## Crk-like protein (Crkl) in Mus musculus [P47941] (entries 1 to 180 of 361)

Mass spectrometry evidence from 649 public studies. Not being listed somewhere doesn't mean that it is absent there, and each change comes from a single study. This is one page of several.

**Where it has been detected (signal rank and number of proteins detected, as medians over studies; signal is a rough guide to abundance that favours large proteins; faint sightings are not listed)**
- midbrain | rank 590 of 5100 (1 study)
- mini-oocytes | rank 700 of 6000 (1 study)
- glomeruli | rank 930 of 9700 (1 study)
- thymus | rank 880 of 7800 (3 studies, 700 to 1400)
- embryonic cerebral cortex | rank 840 of 6200 (2 studies, 790 to 890)
- neocortex | rank 770 of 5100 (1 study)
- embryo head | rank 950 of 7400 (1 study)
- neuroblastoma tumor | rank 1000 of 8200 (2 studies, 660 to 1400)
- hepatoma cells | rank 1000 of 8600 (1 study)
- bone marrow pro/pre-B cells | rank 730 of 4200 (1 study)
- pluripotent stem cells | rank 980 of 7000 (1 study)
- retinal progenitor cells | rank 820 of 4700 (1 study)
- cortical cultures | rank 620 of 2700 (2 studies, 400 to 840)
- reticulocytes | rank 540 of 2000 (1 study)
- cortical cultures (Mus musculus with Human alphaherpesvirus 1) | rank 790 of 4100 (1 study)
- γδT17 cells | rank 1000 of 6100 (1 study)
- sciatic nerve | rank 980 of 5500 (6 studies, 920 to 1800)
- IMG microglial cells | rank 1200 of 7700 (2 studies, 1000 to 1300)
- skin fibroblasts | rank 980 of 5400 (1 study)
- preMegE bone marrow progenitors | rank 880 of 4200 (1 study)
- bone marrow | rank 1200 of 7600 (2 studies, 1100 to 1300)
- lung adenocarcinoma cells | rank 1000 of 5500 (1 study)
- Hoxb8-derived macrophages | rank 1000 of 5100 (2 studies, 830 to 1200)
- somites | rank 1200 of 7500 (1 study)
- spleen | rank 1100 of 6100 (13 studies, middle half 1000 to 1200)
- anterior presomitic mesoderm | rank 1200 of 7500 (1 study)
- muscle stem cells | rank 1100 of 5900 (2 studies, 830 to 1400)
- CD4+ T cells | rank 1200 of 6600 (8 studies, middle half 1100 to 1900)
- spleen T cells | rank 840 of 3300 (1 study)
- kidney glomerulus | rank 1400 of 8800 (1 study)
- lung fibroblasts | rank 1200 of 7100 (1 study)
- spinal cord stem cell cultures | rank 1000 of 4900 (1 study)
- activated B cells | rank 1300 of 7800 (2 studies, 1200 to 1400)
- pre-B cells | rank 820 of 3000 (2 studies, 540 to 1100)
- KPK cells | rank 900 of 3700 (1 study)
- hematopoietic stem cells | rank 1100 of 5100 (2 studies, 740 to 1400)
- astrocytes | rank 1300 of 6800 (2 studies, 1000 to 1500)
- preCFU-E bone marrow progenitors | rank 1000 of 4400 (1 study)
- paw skin | rank 1300 of 6900 (2 studies, 1200 to 1400)
- natural killer cells | rank 1000 of 4600 (2 studies, 710 to 1400)
- CD8+ T cells | rank 1300 of 6500 (14 studies, middle half 1100 to 1700)
- calvaria | rank 1100 of 4600 (1 study)
- cancer-associated fibroblasts | rank 1200 of 5500 (1 study)
- large intestine | rank 1400 of 7300 (1 study)
- hippocampal neurons | rank 1400 of 7300 (2 studies, 1200 to 1500)
- peripheral nerve | rank 880 of 2900 (1 study)
- posterior presomitic mesoderm | rank 1400 of 7400 (1 study)
- liver sinusoidal endothelial cells | rank 1300 of 6500 (1 study)
- activated splenocytes | rank 1200 of 5000 (1 study)
- cultured microglia | rank 1400 of 7000 (1 study)
- gastrocnemius muscle | rank 980 of 3400 (5 studies, 630 to 2100)
- intestine | rank 1500 of 7600 (3 studies, 540 to 1700)
- ventral tegmental area | rank 960 of 3200 (1 study)
- C2C12 cells | rank 1300 of 6100 (2 studies)
- Pfa1 cells | rank 1100 of 4100 (1 study)
- BMA3.1A7 cells | rank 1300 of 5500 (1 study)
- thalamus | rank 1600 of 8800 (1 study)
- nucleus accumbens | rank 1300 of 5400 (1 study)
- femur | rank 1100 of 3700 (2 studies, 600 to 1500)
- late 2-cell embryo | rank 1300 of 5200 (2 studies, 1100 to 1400)
- mammary tumor cells | rank 920 of 2800 (2 studies, 800 to 1000)
- bone marrow neutrophils | rank 1100 of 4000 (3 studies, 630 to 1500)
- MIN6 cells | rank 1600 of 8300 (1 study)
- forearm bone | rank 1400 of 6400 (1 study)
- microglia | rank 1400 of 6100 (8 studies, middle half 920 to 1600)
- spinal cord neural stem cells | rank 1300 of 5400 (1 study)
- primary myoblasts | rank 1300 of 5000 (2 studies, 1000 to 1600)
- pancreatic cancer organoids | rank 1300 of 5100 (1 study)
- pelvis | rank 1400 of 6100 (1 study)
- ovary | rank 1500 of 6900 (2 studies, 1400 to 1700)
- spleen B cells | rank 1400 of 5900 (2 studies, 1200 to 1700)
- marginal zone B cells | rank 1300 of 4900 (1 study)
- splenic marginal zone B cells | rank 1300 of 4900 (1 study)
- cytotoxic T cells | rank 1500 of 6600 (5 studies, 1400 to 1800)
- jejunum | rank 1400 of 5400 (3 studies, 940 to 2200)
- LM3 cells | rank 1400 of 5800 (1 study)
- gonadal adipose tissue | rank 1500 of 6400 (1 study)
- cerebellum | rank 1300 of 4800 (10 studies, middle half 1000 to 1400)
- suprachiasmatic nucleus | rank 730 of 1500 (1 study)
- olfactory bulb | rank 1300 of 4800 (2 studies, 900 to 1700)
- lung | rank 1400 of 5700 (19 studies, middle half 1200 to 1900)
- cardiac outflow tract | rank 1500 of 6200 (1 study)
- stomach | rank 1700 of 7700 (3 studies, 1300 to 2100)
- thoracic aorta | rank 1700 of 7900 (1 study)
- spermatogonia | rank 1500 of 5900 (2 studies, 1200 to 1800)
- late 1-cell embryo | rank 1400 of 5200 (2 studies, 1200 to 1600)
- brain | rank 1400 of 5200 (38 studies, middle half 1100 to 1800)
- diaphragm | rank 1500 of 6100 (1 study)
- bEnd.3 cells | rank 1400 of 5300 (2 studies)
- brainstem | rank 1400 of 5000 (2 studies, 1300 to 1400)
- embryonic fibroblasts | rank 1400 of 5500 (23 studies, middle half 1100 to 1800)
- CGR8 cells | rank 1500 of 6000 (1 study)
- bone marrow-derived macrophages | rank 1400 of 5600 (10 studies, middle half 1200 to 2000)
- pericytes | rank 1400 of 5000 (1 study)
- renal proximal tubule cells | rank 880 of 2000 (1 study)
- Renca cells | rank 590 of 920 (1 study)
- neural stem cells | rank 1200 of 3600 (4 studies, 560 to 1800)
- T cells | rank 1400 of 5100 (4 studies, 840 to 1800)
- blood myeloid cells | rank 1500 of 6000 (1 study)
- primary hepatocytes | rank 1400 of 4900 (2 studies, 910 to 1800)
- B16-F10 cells | rank 1700 of 7400 (1 study)
- GT1-7 cells | rank 1200 of 3700 (1 study)
- soleus muscle | rank 1300 of 4500 (6 studies, 1000 to 1900)
- hypothalamus | rank 1500 of 6000 (7 studies, 640 to 1700)
- RAW264.7 cells | rank 1400 of 4900 (5 studies, 950 to 2100)
- fibroblasts | rank 1600 of 6400 (2 studies, 1300 to 1900)
- lung tumor | rank 1400 of 5000 (2 studies, 1400 to 1500)
- tibialis anterior muscle | rank 990 of 2400 (2 studies, 680 to 1300)
- macrophages | rank 1500 of 5500 (2 studies)
- C2C12 myoblasts | rank 850 of 1700 (1 study)
- pancreatic cancer cells | rank 1700 of 7100 (1 study)
- AML cells | rank 1500 of 5600 (1 study)
- aorta | rank 1400 of 4400 (3 studies, 1100 to 1400)
- embryonic stem cells | rank 1500 of 4900 (26 studies, middle half 1200 to 1800)
- muscle satellite cells | rank 1100 of 2700 (1 study)
- naive CD8+ T cells | rank 1400 of 4700 (2 studies, 1100 to 1800)
- MII oocytes | rank 1500 of 5200 (2 studies, 1300 to 1700)
- MEF cells | rank 1500 of 5100 (1 study)
- blood progenitor cells | rank 1900 of 8300 (1 study)
- neural retina | rank 1700 of 6200 (2 studies, 1500 to 1800)
- small intestine | rank 1600 of 6000 (2 studies, 1300 to 2000)
- muscle | rank 1300 of 3500 (2 studies, 1200 to 1300)
- lineage-negative bone marrow cells | rank 1400 of 4000 (1 study)
- podocytes | rank 1600 of 5500 (2 studies, 1300 to 1900)
- Ba/F3 cells | rank 1500 of 4900 (3 studies, 1500 to 2200)
- Paneth cells (Mus musculus with Salmonella enterica) | rank 1500 of 4600 (1 study)
- morula | rank 1400 of 4300 (2 studies, 1300 to 1600)
- left ventricle | rank 1500 of 4700 (4 studies, 1200 to 2100)
- spinal cord | rank 1200 of 3300 (5 studies, 860 to 2700)
- Paneth cells | rank 1500 of 4600 (1 study)
- lens | rank 1200 of 3100 (2 studies, 1200 to 1300)
- KP-1 cells | rank 1300 of 3600 (1 study)
- bone marrow inflammatory monocytes | rank 1800 of 6700 (1 study)
- striatum | rank 1600 of 5400 (8 studies, middle half 1400 to 2100)
- forebrain | rank 1900 of 7600 (1 study)
- preosteoclasts | rank 1700 of 5600 (1 study)
- leukemia stem cells | rank 1700 of 6100 (2 studies, 1600 to 1900)
- liver endothelial cells | rank 1400 of 4100 (1 study)
- cortex | rank 1300 of 3400 (4 studies, 1000 to 1800)
- peritoneal macrophages | rank 1800 of 6800 (1 study)
- aortic arch | rank 920 of 1700 (1 study)
- Hepa 1-6 cells | rank 1800 of 6100 (2 studies, 1700 to 1900)
- B cells | rank 1800 of 6000 (3 studies, 1100 to 2900)
- gonadal white adipocytes | rank 2000 of 7600 (1 study)
- head | rank 1700 of 5800 (1 study)
- reprogrammed hepatocytes | rank 1400 of 3800 (1 study)
- lymph node T cells | rank 1900 of 7000 (1 study)
- skeletal muscle | rank 1400 of 3700 (10 studies, middle half 1100 to 1500)
- frontal cortex | rank 1700 of 5400 (2 studies, 1600 to 1800)
- rectus femoris muscle | rank 1200 of 2700 (1 study)
- gastruloids | rank 1600 of 5000 (1 study)
- full-grown oocytes | rank 1400 of 3800 (2 studies, 820 to 2000)
- LLC cells | rank 1700 of 5500 (1 study)
- corpus callosum | rank 1700 of 5100 (2 studies, 1600 to 1800)
- quadriceps muscle | rank 1500 of 4200 (2 studies, 990 to 2000)
- MutuDC cells | rank 1900 of 6400 (1 study)
- Th2 cells | rank 2000 of 7200 (2 studies, 1700 to 2300)
- pancreas | rank 2000 of 7400 (2 studies, 1800 to 2300)
- hippocampus | rank 1600 of 4400 (38 studies, middle half 1300 to 1900)
- heart | rank 1500 of 3800 (28 studies, middle half 1200 to 1800)
- hematopoietic progenitor cells | rank 1900 of 6600 (1 study)
- NIH-3T3 cells | rank 1700 of 4900 (7 studies, 1100 to 2200)
- brown adipose tissue | rank 1700 of 5300 (6 studies, 1300 to 2800)
- lung neutrophils | rank 1500 of 4000 (2 studies, 1300 to 1800)
- skin | rank 1200 of 2600 (3 studies, 1200 to 1300)
- spermatocytes | rank 2000 of 7000 (1 study)
- tail tendon | rank 1200 of 2300 (1 study)
- 8-cell embryo | rank 1500 of 3900 (2 studies, 1500 to 1600)
- Hoxb8-derived neutrophils | rank 1500 of 3900 (1 study)
- dentate gyrus | rank 1500 of 3800 (2 studies, 1400 to 1700)
- retina | rank 1700 of 4600 (8 studies, middle half 1300 to 2000)
- right ventricle | rank 1700 of 4900 (3 studies, 1300 to 3100)
- liver | rank 1800 of 5100 (70 studies, middle half 1400 to 2100)
- forepaw | rank 1500 of 3500 (1 study)
- spinal cord macrophages | rank 2300 of 8400 (1 study)
- visceral adipose tissue | rank 2000 of 6300 (2 studies, 1200 to 2700)
- 3T3-L1 adipocytes | rank 1400 of 3000 (1 study)
- calvarial osteoblasts | rank 1700 of 4800 (1 study)
- hepatocytes | rank 1800 of 5300 (4 studies, 860 to 4200)
- B16 cells | rank 1900 of 5600 (1 study)